## rpsG (Small ribosomal subunit protein uS7), Cupriavidus metallidurans

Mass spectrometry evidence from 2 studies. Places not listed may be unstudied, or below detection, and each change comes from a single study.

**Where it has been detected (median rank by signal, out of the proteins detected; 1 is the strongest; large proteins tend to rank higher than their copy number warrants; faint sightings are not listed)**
cultured cells — no. 140 of 1900 (2 studies, 75 to 210)

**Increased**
copper (5 days) vs untreated [Cupriavidus metallidurans CH34 cells in mineral water]: 2.1x (n=3)
copper ions (3 days) vs untreated [Cupriavidus metallidurans CH34 cells in mineral water]: 2.6x (n=3)
copper ions (4 days) vs untreated [Cupriavidus metallidurans CH34 cells in mineral water]: 3x (n=3)